Title: CELE_Y73F8A.24 (General transcription factor IIH subunit 4) in Caenorhabditis elegans [D3NQB3]

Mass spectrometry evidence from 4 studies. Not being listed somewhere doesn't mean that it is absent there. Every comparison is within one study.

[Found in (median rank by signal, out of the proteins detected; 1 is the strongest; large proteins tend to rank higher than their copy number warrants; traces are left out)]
- whole organism | no. 2600 of 3800 (1 study)
- young adult | no. 3400 of 5200 (2 studies, 3200 to 3600)

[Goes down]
- soluble fraction of lysate from non-synchronized hsp-17 deletion Caenorhabditis elegans heated at 37 °C; added Sip1 vs no added chaperone: 1.9-fold (n=4)